## Homo sapiens DEFA1 Neutrophil defensin 1 [P59665]

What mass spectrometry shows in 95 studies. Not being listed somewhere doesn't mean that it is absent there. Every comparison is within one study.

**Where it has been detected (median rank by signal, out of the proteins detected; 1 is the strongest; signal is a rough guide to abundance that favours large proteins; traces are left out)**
blood neutrophils	no. 7 of 3800 (7 studies, 1 to 1300)
thrombus	no. 8 of 2300 (1 study)
head and neck squamous cell carcinoma tumor	no. 16 of 9200 (1 study)
leukocytes	no. 6 of 880 (1 study)
municipal wastewater influent (microbial community with Homo sapiens)	no. 33 of 9000 (1 study)
alveoli	no. 28 of 1400 (1 study)
gingival crevicular fluid	no. 28 of 880 (1 study)
mobilized peripheral blood CD34+ cells	no. 91 of 8300 (1 study)
Burkitt lymphoma tumor	no. 80 of 4900 (1 study)
pancreatic stroma	no. 120 of 5300 (1 study)
exocrine pancreas parenchyma	no. 140 of 5900 (1 study)
melanoma	no. 140 of 6100 (2 studies, 5 to 280)
oral squamous cell carcinoma	no. 130 of 4600 (1 study)
sonicate fluid	no. 100 of 2700 (1 study)
bone marrow plasma cells	no. 200 of 5900 (1 study)
thoracic aorta	no. 220 of 6800 (1 study)
fibroblastic foci	no. 150 of 2700 (1 study)
epithelium overlying fibroblastic foci	no. 160 of 2500 (1 study)
peripheral blood AML blasts	no. 300 of 5500 (1 study)
kidney stone	no. 87 of 400 (1 study)
tumor interstitial fluid	no. 210 of 2200 (1 study)
tear fluid	no. 240 of 2700 (4 studies, 33 to 750)
honeycomb cyst airway	no. 280 of 3500 (1 study)
uterine fluid	no. 260 of 2400 (1 study)
microglia	no. 450 of 7200 (1 study)
vertebral bone	no. 100 of 360 (1 study)
perirhinal cortex	no. 380 of 4900 (1 study)
cerebrospinal fluid (Homo sapiens with Streptococcus pneumoniae)	no. 70 of 160 (1 study)
urinary bladder	no. 400 of 4600 (1 study)
small airway	no. 350 of 2600 (1 study)
semen	no. 340 of 1800 (1 study)
motor cortex	no. 460 of 3000 (1 study)
sperm	no. 430 of 2400 (4 studies, 120 to 1300)
adrenal gland	no. 700 of 6300 (1 study)
myocardium	no. 740 of 6000 (1 study)
ovarian carcinoma	no. 670 of 4400 (1 study)
seminal plasma	no. 300 of 780 (1 study)
blood serum	no. 240 of 400 (2 studies, 210 to 270)
mammary gland	no. 420 of 950 (1 study)
peripheral blood leukemia cells	no. 1100 of 5600 (2 studies, 470 to 1700)
neutrophils	no. 770 of 2700 (2 studies, 740 to 810)
craniopharyngioma	no. 1100 of 5300 (1 study)
ovarian tumor	no. 1800 of 8900 (1 study)
skeletal muscle fibers	no. 790 of 1700 (2 studies, 530 to 1000)
bile duct	no. 1000 of 2800 (2 studies, 18 to 2100)
mural thrombus	no. 920 of 1700 (1 study)
hippocampus	no. 1500 of 4100 (2 studies, 1200 to 1800)
tumor	no. 1900 of 6200 (1 study)
skin	no. 1700 of 3400 (3 studies, 1000 to 1700)
synovial fibroblasts	no. 1400 of 2200 (1 study)
breast	no. 2200 of 5900 (1 study)
monocytes	no. 1700 of 3000 (1 study)
leukemic stem/progenitor cells	no. 3000 of 7800 (1 study)
cartilage chondrocytes	no. 1900 of 3100 (1 study)
CD34+ hematopoietic stem/progenitor cells	no. 3100 of 7000 (1 study)
pancreatic neuroendocrine neoplasm	no. 3200 of 7000 (1 study)
CD4+CCR6+ T cells	no. 2700 of 5000 (1 study)
retina	no. 2600 of 4100 (2 studies, 1300 to 3900)
pleura	no. 3400 of 5500 (1 study)
AML blasts	no. 3300 of 5000 (1 study)
kidney cortex	no. 3900 of 6200 (1 study)

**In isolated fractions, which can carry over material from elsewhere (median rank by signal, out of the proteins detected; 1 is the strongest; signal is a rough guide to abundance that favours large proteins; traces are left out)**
liver, RIPA-insoluble fraction	no. 16 of 1600 (1 study)
endometrial tumor, extracellular vesicles	no. 24 of 900 (1 study)
saliva, extracellular vesicles	no. 24 of 660 (1 study)
liver, RIPA-soluble fraction	no. 55 of 2200 (1 study)
lung scaffold, decellularized extracellular matrix	no. 26 of 480 (1 study)
glomerulus, extracellular matrix-enriched fraction	no. 59 of 1100 (1 study)
kidney tubulointerstitium, extracellular matrix-enriched fraction	no. 120 of 1500 (1 study)
musculoskeletal amyloidoma, Congo red-positive regions	no. 52 of 260 (1 study)
cerebral cortex, microvessels	no. 280 of 6100 (1 study)
skin, amyloid fibril extract	no. 160 of 1900 (1 study)
neutrophils, neutrophil extracellular traps	no. 130 of 640 (1 study)
urine, extracellular vesicles	no. 210 of 1700 (2 studies, 100 to 320)
adipocytes, mitochondria	no. 540 of 2000 (1 study)
angular gyrus, sarkosyl-insoluble fraction	no. 1900 of 7500 (1 study)

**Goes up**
ARDS vs healthy controls, in serum from human adults: 3.6× (n=5)
ventilator-associated pneumonia vs healthy controls, in serum from human adults: 2.2× (n=4)
subarachnoid hemorrhage vs control, in cerebrospinal fluid from human patients: 2× (n=4)
colon tumour vs non-tumour mucosa, in extracellular vesicles isolated from the interstitium of human colon tissue: 4.4× (n=10)
venetoclax-azacitidine resistant subline vs parental, in human HL-60 acute myeloid leukemia cells: quantified only in resistant (n=4)
aneurysm tissue without thrombus vs control aorta, in infrarenal abdominal aorta tissue from human adults: 14× (n=5)
severe alcohol-related hepatitis vs healthy liver, in RIPA-soluble protein fraction of human liver tissue: 3× (n=11)
severe alcohol-related hepatitis vs alcohol-related cirrhosis, in RIPA-soluble protein fraction of human liver tissue: 4.7× (n=12)
severe alcohol-related hepatitis vs healthy liver, in RIPA-insoluble protein fraction of human liver tissue: 3.6× (n=11)
severe alcohol-related hepatitis vs alcohol-related cirrhosis, in RIPA-insoluble protein fraction of human liver tissue: 5.1× (n=11)
formalin-fixed paraffin-embedded vs fresh frozen preservation, in WHO grade I meningioma tumour tissue from patients: 6.3× (n=8)
2 days after wounding vs 1 day after wounding, in full-thickness skin biopsies from leg wounds of healthy older adults: 3.7× (n=14)
7 days after wounding vs 1 day after wounding, in full-thickness skin biopsies from leg wounds of healthy older adults: 3.3× (n=14)
periprosthetic joint infection vs non-infectious arthroplasty failure, in sonicate fluid from arthroplasty components removed at revision surgery from people: 8.4× (n=24)
reconditioning with whole blood vs decellularized, in tissue-engineered human veins: 2.6× (n=15)

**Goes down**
about 31-33 weeks vs about 20 weeks of gestation, in albumin-depleted amniotic fluid from pregnant women: 1.9× (n=7)
LPS (24 h) vs untreated, in differentiated polarized monolayers of human ARPE-19 cells: 2.4× (n=3)
4 months after COVID-19 vs acute phase, in serum from human adults depleted of abundant proteins: 1.7× (n=16)
PAR2 agonist AC 264613 (100 µM, 3 h) vs untreated, in neutrophil extracellular traps released by human blood neutrophils: 4× (n=3)
osteoblastic vs osteolytic prostate cancer bone metastasis, in decalcified lumbar vertebral cancellous bone from human cadavers: 2.3× (n=14)

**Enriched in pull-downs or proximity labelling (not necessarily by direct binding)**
nanoparticle set A enrichment vs no nanoparticles, in human cerebrospinal fluid peptides in the flow-through of mixed-mode anion exchange glycopeptide enrichment: 29× (n=2)
nanoparticle set B enrichment vs no nanoparticles, in human cerebrospinal fluid peptides in the flow-through of mixed-mode anion exchange glycopeptide enrichment: 16× (n=2)

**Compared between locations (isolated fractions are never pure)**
epithelium overlying fibroblastic foci vs IPF alveoli, in laser-capture microdissected formalin-fixed lung tissue from humans: 3.4× lower (n=11)
fibroblastic foci vs IPF alveoli, in laser-capture microdissected formalin-fixed lung tissue from humans: 1.5× lower (n=12)